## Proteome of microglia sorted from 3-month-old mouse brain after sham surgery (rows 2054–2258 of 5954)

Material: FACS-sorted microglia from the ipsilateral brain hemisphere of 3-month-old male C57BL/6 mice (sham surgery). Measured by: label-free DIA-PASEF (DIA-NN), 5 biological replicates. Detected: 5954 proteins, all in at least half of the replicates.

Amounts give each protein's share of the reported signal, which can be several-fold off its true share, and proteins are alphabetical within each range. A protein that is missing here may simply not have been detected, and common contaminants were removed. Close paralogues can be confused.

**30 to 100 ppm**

| Symbol | Protein name |
| --- | --- |
| Acap2 | Arf-GAP with coiled-coil, ANK repeat and PH domain-containing protein 2 |
| Actr1b | Beta-centractin |
| Agps | Alkyldihydroxyacetonephosphate synthase, peroxisomal |
| Ahcyl1 | S-adenosylhomocysteine hydrolase-like protein 1 |
| Aifm1 | Apoptosis-inducing factor 1, mitochondrial |
| Ak6 | Adenylate kinase isoenzyme 6 |
| Akap8l | A-kinase anchor protein 8-like |
| Ankrd13a | Ankyrin repeat domain-containing protein 13A |
| Ap2m1 | AP-2 complex subunit mu |
| Arfip1 | Arfaptin-1 |
| Arl11 | ADP-ribosylation factor-like protein 11 |
| Arl8a | ADP-ribosylation factor-like protein 8A |
| Asb6 | Ankyrin repeat and SOCS box protein 6 |
| Ash2l | Set1/Ash2 histone methyltransferase complex subunit ASH2 |
| Atad3a | ATPase family AAA domain-containing protein 3A |
| Atp6v1e1 | V-type proton ATPase subunit E 1 |
| Auh | Methylglutaconyl-CoA hydratase, mitochondrial |
| Bloc1s2 | Biogenesis of lysosome-related organelles complex 1 subunit 2 |
| Bod1l | Biorientation of chromosomes in cell division protein 1-like 1 |
| Bpnt1 | 3'(2'),5'-bisphosphate nucleotidase 1 |
| Cadm1 | Cell adhesion molecule 1 |
| Cd9 | CD9 antigen |
| Cdc73 | Parafibromin |
| Cdk5rap2 | CDK5 regulatory subunit-associated protein 2 |
| Cdv3 | Protein CDV3 |
| Cep135 | Centrosomal protein of 135 kDa |
| Cept1 | Choline/ethanolaminephosphotransferase 1 |
| Commd2 | COMM domain-containing protein 2 |
| Commd8 | COMM domain-containing protein 8 |
| Cope | Coatomer subunit epsilon |
| Cplx1 | Complexin-1 |
| Cpne1 | Copine-1 |
| Cpq | Carboxypeptidase Q |
| Cryzl1 | Quinone oxidoreductase-like protein 1 |
| Cux1 | Homeobox protein cut-like 1 |
| Dcaf7 | DDB1- and CUL4-associated factor 7 |
| Ddx49 | Probable ATP-dependent RNA helicase DDX49 |
| Ddx6 | Probable ATP-dependent RNA helicase DDX6 |
| Dglucy | D-glutamate cyclase, mitochondrial |
| Diaph2 | Protein diaphanous homolog 2 |
| Dido1 | Death-inducer obliterator 1 |
| Dnpep | Aspartyl aminopeptidase |
| Dock7 | Dedicator of cytokinesis protein 7 |
| Dock8 | Dedicator of cytokinesis protein 8 |
| Dus3l | tRNA-dihydrouridine(47) synthase [NAD(P)(+)]-like |
| Eif3c | Eukaryotic translation initiation factor 3 subunit C |
| Eif3l | Eukaryotic translation initiation factor 3 subunit L |
| Eif4g2 | Eukaryotic translation initiation factor 4 gamma 2 |
| Eml3 | Echinoderm microtubule-associated protein-like 3 |
| Ensa | Alpha-endosulfine |
| Eprs1 | Bifunctional glutamate/proline--tRNA ligase |
| Eri3 | ERI1 exoribonuclease 3 |
| Erlin1 | Erlin-1 |
| Exoc7 | Exocyst complex component 7 |
| Exosc9 | Exosome complex component RRP45 |
| Ezr | Ezrin |
| Fam50a | Protein FAM50A |
| Fndc3a | Fibronectin type-III domain-containing protein 3A |
| Fyttd1 | UAP56-interacting factor |
| Galk2 | N-acetylgalactosamine kinase |
| Ganc | Neutral alpha-glucosidase C |
| Gclc | Glutamate--cysteine ligase catalytic subunit |
| Gfap | Glial fibrillary acidic protein |
| Gls | Glutaminase kidney isoform, mitochondrial |
| Gtpbp1 | GTP-binding protein 1 |
| Gvin1 | Interferon-induced very large GTPase 1 |
| Hagh | Hydroxyacylglutathione hydrolase, mitochondrial |
| Hmgn5 | High mobility group nucleosome-binding domain-containing protein 5 |
| Hsd17b8 | (3R)-3-hydroxyacyl-CoA dehydrogenase |
| Iah1 | Isoamyl acetate-hydrolyzing esterase 1 homolog |
| Ifi35 | Interferon-induced 35 kDa protein homolog |
| Igkv8-28 | Immunoglobulin kappa variable 8-28 |
| Il6st | Interleukin-6 receptor subunit beta |
| Impa2 | Inositol monophosphatase 2 |
| IntS13 | Integrator complex subunit 13 |
| Isoc1 | Isochorismatase domain-containing protein 1 |
| Ist1 | IST1 homolog |
| Isyna1 | Inositol-3-phosphate synthase 1 |
| Kars1 | Lysine--tRNA ligase |
| Ldah | Lipid droplet-associated hydrolase |
| Lgals3 | Galectin-3 |
| Lnpk | Endoplasmic reticulum junction formation protein lunapark |
| Lonp1 | Lon protease homolog, mitochondrial |
| Maoa | Amine oxidase [flavin-containing] A |
| Mapkapk2 | MAP kinase-activated protein kinase 2 |
| Mdp1 | Magnesium-dependent phosphatase 1 |
| Med30 | Mediator of RNA polymerase II transcription subunit 30 |
| Memo1 | Protein MEMO1 |
| Mmgt1 | ER membrane protein complex subunit 5 |
| Mob2 | MOB kinase activator 2 |
| Msi2 | RNA-binding protein Musashi homolog 2 |
| Mtarc2 | Mitochondrial amidoxime reducing component 2 |
| Mthfsl | 5-formyltetrahydrofolate cyclo-ligase |
| Mtres1 | Mitochondrial transcription rescue factor 1 |
| Myh10 | Myosin-10 |
| Myo1b | Unconventional myosin-Ib |
| Naa50 | N-alpha-acetyltransferase 50 |
| Ncald | Neurocalcin-delta |
| Nccrp1 | F-box only protein 50 |
| Ncoa6 | Nuclear receptor coactivator 6 |
| Ncor1 | Nuclear receptor corepressor 1 |
| Ncor2 | Nuclear receptor corepressor 2 |
| Nelfcd | Negative elongation factor D |
| Nhlrc3 | NHL repeat-containing protein 3 |
| Npm3 | Nucleoplasmin-3 |
| Nrf1 | Nuclear respiratory factor 1 |
| Nsun2 | RNA cytosine C(5)-methyltransferase NSUN2 |
| Nudt16 | U8 snoRNA-decapping enzyme |
| Nup133 | Nuclear pore complex protein Nup133 |
| Nup160 | Nuclear pore complex protein Nup160 |
| Osgep | tRNA N6-adenosine threonylcarbamoyltransferase |
| Otud6b | Deubiquitinase OTUD6B |
| Otulinl | Inactive ubiquitin thioesterase OTULINL |
| Padi2 | Protein-arginine deiminase type-2 |
| Parn | Poly(A)-specific ribonuclease PARN |
| Pcm1 | Pericentriolar material 1 protein |
| Pctp | Phosphatidylcholine transfer protein |
| Pdcl3 | Phosducin-like protein 3 |
| Pfn2 | Profilin-2 |
| Pik3cd | Phosphatidylinositol 4,5-bisphosphate 3-kinase catalytic subunit delta isoform |
| Pkn1 | Serine/threonine-protein kinase N1 |
| Pls3 | Plastin-3 |
| Poglut1 | Protein O-glucosyltransferase 1 |
| Polr2b | DNA-directed RNA polymerase II subunit RPB2 |
| Ppm1h | Protein phosphatase 1H |
| Ppp1r8 | Nuclear inhibitor of protein phosphatase 1 |
| Ppp2r2a | Serine/threonine-protein phosphatase 2A 55 kDa regulatory subunit B alpha isoform |
| Ppp6c | Serine/threonine-protein phosphatase 6 catalytic subunit |
| Ppp6r3 | Serine/threonine-protein phosphatase 6 regulatory subunit 3 |
| Prrc2a | Protein PRRC2A |
| Ptrhd1 | Putative peptidyl-tRNA hydrolase PTRHD1 |
| Pum1 | Pumilio homolog 1 |
| Pxn | Paxillin |
| Pycr3 | Pyrroline-5-carboxylate reductase 3 |
| Rab3a | Ras-related protein Rab-3A |
| Ranbp9 | Ran-binding protein 9 |
| Rbbp5 | Retinoblastoma-binding protein 5 |
| Rbbp7 | Histone-binding protein RBBP7 |
| Rbm26 | RNA-binding protein 26 |
| Rbm7 | RNA-binding protein 7 |
| RO60 | RNA-binding protein Ro60 |
| Rpl10 | Large ribosomal subunit protein uL16 |
| Rpl21 | Large ribosomal subunit protein eL21 |
| Rpl24 | Large ribosomal subunit protein eL24 |
| Rprd2 | Regulation of nuclear pre-mRNA domain-containing protein 2 |
| Rps24 | Small ribosomal subunit protein eS24 |
| Scaf4 | SR-related and CTD-associated factor 4 |
| Scamp3 | Secretory carrier-associated membrane protein 3 |
| Sdcbp | Syntenin-1 |
| Sdr9c7 | Short-chain dehydrogenase/reductase family 9C member 7 |
| Sec23ip | SEC23-interacting protein |
| Serpinb1a | Leukocyte elastase inhibitor A |
| Serpinb5 | Serpin B5 |
| Sfr1 | Swi5-dependent recombination DNA repair protein 1 homolog |
| Sh3gl1 | Endophilin-A2 |
| Shmt2 | Serine hydroxymethyltransferase, mitochondrial |
| Skic8 | Superkiller complex protein 8 |
| Slc6a6 | Sodium- and chloride-dependent taurine transporter |
| Sltm | SAFB-like transcription modulator |
| Smchd1 | Structural maintenance of chromosomes flexible hinge domain-containing protein 1 |
| Snca | Alpha-synuclein |
| Snf8 | Vacuolar-sorting protein SNF8 |
| Snn | Stannin |
| Snrnp27 | U4/U6.U5 small nuclear ribonucleoprotein 27 kDa protein |
| Snx6 | Sorting nexin-6 |
| Spag9 | C-Jun-amino-terminal kinase-interacting protein 4 |
| Spcs1 | Signal peptidase complex subunit 1 |
| Srp14 | Signal recognition particle 14 kDa protein |
| Stim1 | Stromal interaction molecule 1 |
| Stk10 | Serine/threonine-protein kinase 10 |
| Sumf2 | Inactive C-alpha-formylglycine-generating enzyme 2 |
| Sympk | Symplekin |
| Synj2bp | Synaptojanin-2-binding protein |
| Taf4 | TATA-box binding protein associated factor 4 |
| Tapbp | Tapasin |
| Tbc1d5 | TBC1 domain family member 5 |
| Tgfbr1 | TGF-beta receptor type-1 |
| Tifa | TRAF-interacting protein with FHA domain-containing protein A |
| Tmcc3 | Transmembrane and coiled-coil domain protein 3 |
| Tmem11 | Transmembrane protein 11, mitochondrial |
| Tmx1 | Thioredoxin-related transmembrane protein 1 |
| Tnfaip8 | Tumor necrosis factor alpha-induced protein 8 |
| Toe1 | Target of EGR1 protein 1 |
| Tomm22 | Mitochondrial import receptor subunit TOM22 homolog |
| Top1 | DNA topoisomerase 1 |
| Trim12c | Tripartite motif-containing 12C |
| Trip11 | Thyroid hormone receptor interactor 11 |
| Tsnax | Translin-associated protein X |
| Tst | Thiosulfate sulfurtransferase |
| Ttc1 | Tetratricopeptide repeat protein 1 |
| Ttc38 | Tetratricopeptide repeat protein 38 |
| Tuba1a | Tubulin alpha-1A chain |
| Uba5 | Ubiquitin-like modifier-activating enzyme 5 |
| Ube2h | Ubiquitin-conjugating enzyme E2 H |
| Ubl3 | Ubiquitin-like protein 3 |
| Ublcp1 | Ubiquitin-like domain-containing CTD phosphatase 1 |
| Ufc1 | Ubiquitin-fold modifier-conjugating enzyme 1 |
| Ugt2b1 | UDP-glucuronosyltransferase |
| Umps | Uridine 5'-monophosphate synthase |
| Vma22 | Vacuolar ATPase assembly protein VMA22 |
| Washc1 | WASH complex subunit 1 |
| Zbtb8os | Protein archease |
| Zfp37 | Zinc finger protein 37 |
| Zmat2 | Zinc finger matrin-type protein 2 |
| Zmym4 | Zinc finger MYM-type protein 4 |